**P4HA2 – Prolyl 4-hydroxylase subunit alpha-2 in Homo sapiens (entries 1 to 280 of 842)**

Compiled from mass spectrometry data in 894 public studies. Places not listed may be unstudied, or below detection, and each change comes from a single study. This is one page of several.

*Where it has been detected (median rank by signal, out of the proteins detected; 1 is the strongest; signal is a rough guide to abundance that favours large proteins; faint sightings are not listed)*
choroid plexus organoids: rank 78 of 6300 (1 study)
hepatic stellate cells: rank 110 of 6400 (1 study)
myoblasts: rank 86 of 2700 (2 studies, 85 to 88)
myoblasts (Homo sapiens with Zika virus): rank 100 of 3300 (1 study)
SGBS preadipocytes: rank 110 of 2600 (1 study)
HLE-B3 cells: rank 160 of 4600 (1 study)
cytotrophoblast progenitor cells: rank 140 of 2900 (1 study)
HFFF2 cells: rank 210 of 6700 (1 study)
bone marrow mesenchymal stromal cells: rank 180 of 4800 (2 studies, 180 to 190)
bone marrow stromal stem cells: rank 160 of 3700 (1 study)
NCH82 cells: rank 140 of 2600 (1 study)
mesenchymal stem cells: rank 200 of 4800 (4 studies, 160 to 270)
HBLAK cells: rank 150 of 2400 (1 study)
kidney tubular epithelial cells: rank 330 of 9200 (1 study)
cultured adipocytes: rank 270 of 6000 (1 study)
IMR-90 cells: rank 320 of 7500 (1 study)
podocytes: rank 190 of 2700 (2 studies, 140 to 230)
Hs 578T cells: rank 280 of 5600 (2 studies, 250 to 300)
astrocytes (Homo sapiens with Human immunodeficiency virus 1 with Severe acute respiratory syndrome coronavirus 2): rank 280 of 5600 (1 study)
coronary artery smooth muscle cells: rank 230 of 3600 (2 studies, 220 to 250)
fibroblasts: rank 300 of 5700 (6 studies, 110 to 490)
dental pulp stem cells: rank 270 of 4400 (1 study)
astrocytes (Homo sapiens with Severe acute respiratory syndrome coronavirus 2): rank 310 of 5600 (1 study)
foreskin fibroblasts: rank 240 of 3000 (3 studies, 140 to 420)
fibroblasts (Homo sapiens with Murine respirovirus): rank 380 of 7300 (1 study)
N/TERT-1 keratinocytes: rank 380 of 6900 (1 study)
WI-38 cells: rank 230 of 2500 (1 study)
BJ-5ta cells: rank 370 of 6400 (1 study)
pericytes (Homo sapiens with Human immunodeficiency virus 1 with Severe acute respiratory syndrome coronavirus 2): rank 380 of 6500 (1 study)
proximal tubular epithelial cells: rank 370 of 6400 (1 study)
mesangial cells: rank 390 of 6800 (1 study)
myospheres: rank 240 of 2500 (1 study)
fibroblasts (Homo sapiens with Human betaherpesvirus 5): rank 400 of 6900 (1 study)
Tig120 fibroblasts: rank 290 of 3500 (1 study)
bone marrow mesenchymal stem cells: rank 310 of 4000 (3 studies, 200 to 390)
pericytes: rank 400 of 6500 (1 study)
HFF-1 cells (Homo sapiens with Monkeypox virus): rank 280 of 3000 (1 study)
skin fibroblasts: rank 320 of 3900 (10 studies, middle half 180 to 420)
olfactory neuroepithelial cells: rank 280 of 2900 (1 study)
testicular peritubular cells: rank 260 of 2600 (2 studies, 110 to 410)
pericytes (Homo sapiens with Severe acute respiratory syndrome coronavirus 2): rank 410 of 6500 (1 study)
iPSC-derived midbrain progenitor cells: rank 420 of 6700 (1 study)
right atrial appendage: rank 330 of 3900 (1 study)
bone marrow stromal cells: rank 280 of 2800 (2 studies, 260 to 310)
dermal fibroblasts: rank 400 of 5300 (10 studies, middle half 160 to 690)
placenta barrier model: rank 460 of 7000 (1 study)
HK-2 cells (Homo sapiens with Severe acute respiratory syndrome coronavirus 2): rank 360 of 4300 (1 study)
BJ fibroblasts: rank 280 of 2500 (1 study)
HFFF-TERT fibroblasts: rank 480 of 6900 (2 studies, 300 to 660)
ERα-CALUX cells: rank 410 of 4700 (1 study)
HFFF-TERT fibroblasts (Homo sapiens with Vaccinia virus): rank 490 of 6900 (2 studies, 270 to 720)
adipose-derived stem cells: rank 330 of 3100 (1 study)
meibomian gland carcinoma cells: rank 370 of 3800 (1 study)
CuFi-5 cells: rank 370 of 3700 (1 study)
SK-N-SH cells (Homo sapiens with Severe acute respiratory syndrome coronavirus 2): rank 420 of 4600 (1 study)
HFF-1 cells (Homo sapiens with Human betaherpesvirus 5): rank 460 of 5100 (1 study)
OKF6/TERT1 cells: rank 420 of 4100 (1 study)
urothelial tumor cells: rank 400 of 3700 (1 study)
bone marrow mesenchymal progenitor cells: rank 390 of 3500 (1 study)
cholangiocytes: rank 580 of 7500 (1 study)
HPNE cells: rank 470 of 4900 (1 study)
endometrial stromal cells: rank 240 of 1300 (1 study)
RCC4 cells: rank 550 of 6300 (1 study)
granulosa cells: rank 430 of 4000 (4 studies, 190 to 650)
DAOY cells: rank 530 of 5900 (2 studies, 200 to 860)
HFFF2 cells (Homo sapiens with Human betaherpesvirus 5): rank 580 of 6800 (1 study)
BT-549 cells: rank 540 of 5900 (4 studies, 370 to 680)
liver endothelial cells: rank 650 of 8400 (1 study)
lentoid bodies: rank 670 of 8700 (1 study)
cardiac fibroblasts: rank 410 of 3200 (2 studies, 380 to 430)
ARPE-19 cells: rank 610 of 6600 (2 studies, 300 to 910)
SNU-423 cells: rank 620 of 6600 (1 study)
gingival fibroblasts (Homo sapiens with Human alphaherpesvirus 1): rank 550 of 5200 (1 study)
astrocytes: rank 480 of 4000 (3 studies, 300 to 580)
cartilage chondrocytes: rank 430 of 3100 (1 study)
iPSC-derived cardioids: rank 520 of 4600 (1 study)
LX-2 cells: rank 680 of 7300 (2 studies, 450 to 900)
intestinal epithelial cell monolayers: rank 590 of 5500 (1 study)
myotubes: rank 400 of 2500 (3 studies, 140 to 430)
skeletal muscle myotubes: rank 470 of 3400 (2 studies, 270 to 670)
DKFZ-BT66 cells: rank 610 of 5700 (1 study)
AC16 cells (Homo sapiens with Severe acute respiratory syndrome coronavirus 2): rank 550 of 4400 (1 study)
TIG-3 cells: rank 690 of 6700 (1 study)
trophectoderm stem cells: rank 460 of 3000 (1 study)
blood outgrowth endothelial cells: rank 780 of 8300 (1 study)
aortic smooth muscle cells: rank 620 of 5300 (1 study)
KGN cells: rank 560 of 4100 (3 studies, 480 to 830)
medulla-derived Silk-Ovarioids: rank 210 of 580 (1 study)
Hs68 cells: rank 310 of 1200 (1 study)
cortex-derived Silk-Ovarioids: rank 220 of 580 (1 study)
C-28/I2 cells: rank 570 of 3800 (1 study)
RH36 cells: rank 600 of 4300 (1 study)
osteoblasts: rank 810 of 7100 (1 study)
HFE cells: rank 400 of 1700 (1 study)
bone marrow-derived mesenchymal stromal cells: rank 250 of 650 (1 study)
HMC3 cells: rank 880 of 8100 (2 studies, 280 to 1500)
HFF-1 cells: rank 670 of 4700 (4 studies, 250 to 1300)
liver sinusoidal endothelial cells: rank 810 of 6800 (1 study)
HBEC3-KT cells: rank 670 of 4600 (1 study)
GAMG cells: rank 830 of 7000 (2 studies, 360 to 1300)
HepaRG cells: rank 490 of 2400 (1 study)
AC16 cells: rank 800 of 6500 (2 studies, 630 to 980)
BT40 cells: rank 680 of 4600 (1 study)
urothelial tumoroids: rank 620 of 3800 (1 study)
SNU-387 cells: rank 800 of 6300 (2 studies, 700 to 900)
HFE145 cells: rank 500 of 2400 (1 study)
MD55A3 cells: rank 900 of 7700 (1 study)
WPMY-1 cells: rank 570 of 3100 (1 study)
amnion: rank 470 of 2100 (1 study)
midbrain organoids: rank 820 of 6300 (1 study)
coronary artery endothelial cells: rank 650 of 3900 (4 studies, 470 to 1300)
HFFF-TERT fibroblasts (Homo sapiens with Human betaherpesvirus 5): rank 870 of 7000 (2 studies, 520 to 1200)
epidermal keratinocytes: rank 480 of 2100 (2 studies, 390 to 580)
bronchial epithelial cells (Homo sapiens with Severe acute respiratory syndrome coronavirus 2): rank 770 of 5400 (1 study)
gingival epithelial cells: rank 360 of 1100 (1 study)
QH cells: rank 630 of 3500 (1 study)
brown adipocytes: rank 580 of 3100 (1 study)
articular chondrocytes: rank 670 of 4000 (2 studies, 400 to 940)
amniotic fluid cells: rank 560 of 2700 (1 study)
HFF cells infected with parasites (Toxoplasma gondii with Homo sapiens): rank 680 of 4000 (1 study)
fibroblasts (Homo sapiens with human cytomegalovirus): rank 880 of 6600 (1 study)
Huh7 cells (Homo sapiens with MERS coronavirus): rank 900 of 6900 (1 study)
3D bone model: rank 630 of 3300 (1 study)
iPSC-derived endothelial cells: rank 900 of 6700 (1 study)
DKFZ-BT40 cells: rank 830 of 5600 (1 study)
intracellular in epithelial cells (Pseudomonas aeruginosa with Homo sapiens): rank 720 of 4200 (1 study)
renal proximal tubular epithelial cells (Homo sapiens with BK polyomavirus): rank 960 of 7500 (1 study)
bronchial epithelial cells (Homo sapiens with Severe acute respiratory syndrome-related coronavirus): rank 820 of 5400 (1 study)
KYSE-270 cells: rank 1000 of 8300 (1 study)
HFFF-TERT fibroblasts (Homo sapiens with human cytomegalovirus): rank 870 of 5800 (1 study)
intestinal organoid monolayers (Homo sapiens with microbial community): rank 920 of 6300 (1 study)
renal proximal tubular epithelial cells: rank 1000 of 7500 (1 study)
RPTEC/TERT1 cells: rank 680 of 3300 (2 studies, 560 to 790)
embryoid bodies: rank 820 of 4700 (1 study)
H4 cells: rank 860 of 5100 (1 study)
luminal progenitor cells: rank 920 of 5800 (1 study)
HSMM-C3 cells: rank 780 of 4100 (1 study)
Huh7 cells (Homo sapiens with SARS coronavirus): rank 980 of 6500 (1 study)
induced hepatocytes: rank 930 of 5900 (1 study)
DU145 cells: rank 960 of 6200 (2 studies, 860 to 1100)
CHME3 cells: rank 750 of 3800 (1 study)
BPH1 cells: rank 490 of 1600 (1 study)
OV231 cells: rank 1000 of 7200 (1 study)
cardiac endothelial cells: rank 1100 of 8400 (1 study)
MFM223 and MDA-MB-231 cells: rank 1000 of 6900 (1 study)
HepAD38 cells: rank 830 of 4400 (1 study)
iPSC-derived skeletal muscle cells: rank 430 of 1200 (1 study)
1411H cells: rank 570 of 2100 (1 study)
lung endothelial cells: rank 1200 of 8500 (1 study)
A-498 cells: rank 940 of 5300 (2 studies, 570 to 1300)
endometrial organoids: rank 420 of 1100 (1 study)
U2OS cells: rank 940 of 5200 (18 studies, middle half 680 to 1200)
naive pluripotent stem cells: rank 860 of 4300 (1 study)
hTERT-BJ-5ta fibroblasts: rank 640 of 2300 (1 study)
menstrual blood-derived mesenchymal stem cells: rank 470 of 1300 (1 study)
retinal pigment epithelium: rank 1100 of 7100 (1 study)
maternal-fetal contact region: rank 460 of 1200 (1 study)
iPSC-derived astrocytes: rank 1100 of 6800 (4 studies, 220 to 2200)
hepatocyte-like cells: rank 770 of 3300 (1 study)
enteroids: rank 1100 of 6300 (1 study)
embryo: rank 470 of 1200 (1 study)
iPSC-derived podocytes: rank 790 of 3400 (1 study)
Huh7 cells: rank 1200 of 7200 (11 studies, middle half 1000 to 1800)
EA.hy926 cells: rank 1300 of 7900 (2 studies, 1000 to 1500)
SK-MEL-28 cells: rank 1500 of 11000 (1 study)
MRC-5 cells: rank 840 of 3500 (3 studies, 92 to 1900)
breast cell lines: rank 690 of 2300 (1 study)
U251 cells: rank 1100 of 5400 (3 studies, 820 to 1300)
SK-MEL-239 cells: rank 980 of 4700 (1 study)
limbal epithelial stem cells: rank 930 of 4100 (1 study)
MRC-5 cells (Homo sapiens with Simian adenovirus Y25 with Severe acute respiratory syndrome coronavirus 2): rank 1100 of 5900 (1 study)
prostate cancer organoids: rank 1200 of 7100 (1 study)
LPS141 cells: rank 1300 of 8200 (1 study)
internal thoracic artery endothelial cells: rank 820 of 3000 (1 study)
BEAS-2B cells: rank 1100 of 5100 (2 studies, 1000 to 1100)
1BR3-hTERT cells: rank 1300 of 7400 (1 study)
jejunal enteroids: rank 1300 of 6700 (1 study)
UMRC-2 cells: rank 750 of 2400 (1 study)
RD cells (Homo sapiens with Enterovirus A71): rank 780 of 2600 (1 study)
cardiac microtissue: rank 900 of 3300 (1 study)
pleura: rank 1200 of 5500 (1 study)
HUVEC-CS cells: rank 1200 of 5900 (1 study)
2102Ep cells: rank 890 of 3200 (1 study)
SK-N-SH cells: rank 910 of 3300 (1 study)
kidney endothelial cells: rank 1500 of 8500 (1 study)
SCC-25 cells: rank 900 of 3300 (1 study)
giant cell tumor of bone cells: rank 1300 of 7000 (1 study)
Caki-1 cells: rank 850 of 2800 (2 studies, 270 to 1400)
451Lu cells: rank 1000 of 4000 (1 study)
OECM-1 cells: rank 1300 of 6700 (1 study)
N/TERT keratinocytes: rank 1100 of 4700 (1 study)
synovial fibroblasts: rank 1000 of 4100 (2 studies, 600 to 1500)
neuroepithelial stem cells: rank 940 of 3200 (1 study)
mammary epithelial and breast cancer cell lines: rank 1100 of 4300 (1 study)
liver spheroids: rank 1300 of 5900 (1 study)
intestinal organoids: rank 570 of 1200 (2 studies, 380 to 760)
Ishikawa cells: rank 1200 of 5400 (2 studies, 970 to 1500)
Huh7 cells (Homo sapiens with Dengue virus): rank 710 of 1800 (1 study)
iPSC-derived astrocytes (Homo sapiens with JC polyomavirus): rank 1400 of 7600 (1 study)
PNT1A cells: rank 1200 of 5300 (1 study)
HaCaT cells (Homo sapiens with Human alphaherpesvirus 1): rank 1300 of 5800 (1 study)
Huh7 cells (Homo sapiens with Poliovirus): rank 720 of 1800 (1 study)
Calu-3 cells (Homo sapiens with Severe acute respiratory syndrome coronavirus 2): rank 1500 of 7400 (3 studies, 1400 to 2600)
H226 cells: rank 960 of 3100 (1 study)
SNU-475 cells: rank 550 of 1000 (1 study)
urothelial cells: rank 1500 of 7500 (1 study)
HMEC-1 cells: rank 990 of 3300 (1 study)
TT cells: rank 1600 of 8100 (1 study)
NLF cells: rank 1000 of 3600 (1 study)
endothelial cells: rank 1100 of 4300 (1 study)
oral squamous cell carcinoma: rank 1200 of 4600 (1 study)
LM2 cells: rank 1500 of 7400 (1 study)
valve interstitial cells: rank 1500 of 7600 (1 study)
SK-N-SH cells (Homo sapiens with Japanese encephalitis virus): rank 990 of 3200 (1 study)
Hep3B2.1-7 cells: rank 1400 of 6600 (1 study)
brain endothelial cells: rank 1600 of 8500 (1 study)
Calu-3 cells: rank 1500 of 7400 (2 studies, 1400 to 1700)
urothelial cells (Homo sapiens with BK polyomavirus): rank 1500 of 7500 (1 study)
NCI-H1650 cells: rank 1000 of 3300 (1 study)
NP/inner annulus fibrosus: rank 570 of 990 (1 study)
endothelial colony forming cells: rank 1600 of 8300 (1 study)
stem cell-derived cardiomyocyte aggregates: rank 1100 of 4000 (1 study)
A549 cells (Homo sapiens with Human adenovirus C serotype 5): rank 1400 of 5600 (1 study)
SK-N-SH cells (Homo sapiens with West Nile virus): rank 1000 of 3200 (1 study)
pancreatic stellate cells: rank 950 of 2600 (2 studies, 300 to 1600)
KURAMOCHI cells: rank 1300 of 5100 (1 study)
RD cells: rank 1700 of 7700 (2 studies, 1400 to 1900)
PANC-1 and stellate cell co-culture: rank 880 of 2200 (1 study)
iPSC-derived retinal pigment epithelium: rank 1600 of 7600 (1 study)
HCA2 fibroblasts: rank 840 of 2000 (1 study)
inner annulus fibrosus: rank 600 of 970 (1 study)
cerebral organoids: rank 1500 of 6500 (6 studies, 910 to 3800)
786-O cells: rank 840 of 1900 (2 studies, 820 to 850)
keratinocytes: rank 1200 of 4000 (5 studies, 110 to 1800)
MO3.13 cells: rank 830 of 1800 (4 studies, 610 to 2100)
Huh7 cells (Homo sapiens with Severe acute respiratory syndrome coronavirus 2): rank 1500 of 5900 (2 studies, 840 to 2100)
HUVEC: rank 1600 of 6300 (6 studies, 720 to 1900)
SK-HEP-1 cells: rank 1200 of 3600 (1 study)
U-87 MG cells: rank 1400 of 5200 (4 studies, 800 to 1900)
low-grade serous ovarian carcinoma cell lines: rank 1500 of 5500 (1 study)
HT-1080 cells: rank 1600 of 6600 (4 studies, 1500 to 2500)
EBC-1 cells: rank 1400 of 5000 (2 studies, 860 to 2000)
22Rv1 cells: rank 1400 of 4900 (3 studies, 660 to 2400)
bronchial epithelial cells: rank 1200 of 3700 (3 studies, 720 to 1500)
A1847 cells: rank 1300 of 4400 (1 study)
HGEK-16 gingival keratinocytes (Homo sapiens with Aggregatibacter actinomycetemcomitans): rank 1200 of 3300 (1 study)
organotypic epidermis: rank 1700 of 6700 (1 study)
A431 cells: rank 1800 of 7900 (3 studies, 1300 to 2500)
umbilical vein endothelial cells: rank 1500 of 5400 (5 studies, 1100 to 3100)
LM3 cells: rank 1500 of 5300 (1 study)
hTERT RPE-1 cells: rank 1800 of 7100 (3 studies, 1200 to 2000)
MCF10A cells: rank 1600 of 5600 (9 studies, middle half 1300 to 1900)
head and neck squamous cell carcinoma tumor: rank 2100 of 9200 (1 study)
brain microvascular endothelial cells: rank 1500 of 4900 (5 studies, 1100 to 1700)
trophoblast stem cells: rank 1600 of 5200 (2 studies, 770 to 2400)
HGEK-16 gingival keratinocytes (Homo sapiens with Aggregatibacter aphrophilus with Aggregatibacter actinomycetemcomitans): rank 1300 of 3300 (1 study)
hCMEC/D3 cells: rank 1600 of 5500 (2 studies, 1200 to 2100)
lung microvascular endothelial cells: rank 1500 of 4600 (1 study)
Panc-1 cells: rank 1800 of 6600 (5 studies, 1400 to 2500)
A375R cells: rank 1700 of 5600 (1 study)
liver metastasis: rank 1900 of 7000 (1 study)
VM-Cub-1 cells: rank 1100 of 2400 (1 study)
A549-hACE2 cells: rank 1800 of 6700 (1 study)
cultured breast cell line: rank 1900 of 6900 (1 study)
HepG2 cells: rank 1700 of 6000 (20 studies, middle half 1000 to 2700)
HGEK-16 gingival keratinocytes: rank 1200 of 3100 (1 study)
BeWo b30 cells: rank 1400 of 4000 (1 study)
GSC456 glioblastoma stem cells: rank 1900 of 7000 (1 study)
MDA-MB-415 cells: rank 1400 of 4000 (1 study)
RPE1 cells: rank 1500 of 4600 (3 studies, 970 to 2100)
pancreatic cancer cells: rank 1800 of 6300 (3 studies, 700 to 4200)
MDA-MB-231 cells: rank 1600 of 4800 (28 studies, middle half 1200 to 2200)
MEL202 R625G-DEG cells: rank 2000 of 7900 (1 study)
ACH-3P cells: rank 1200 of 2600 (1 study)
SU.86.86 cells: rank 2000 of 7900 (1 study)
SK-OV-3 cells: rank 1500 of 4400 (4 studies, 1300 to 2000)
SCaBER cells: rank 1700 of 5400 (1 study)
HCC1937 cells: rank 1500 of 4100 (1 study)
fibroblastic foci: rank 1200 of 2700 (1 study)
lung tumor: rank 1600 of 4700 (5 studies, 310 to 3100)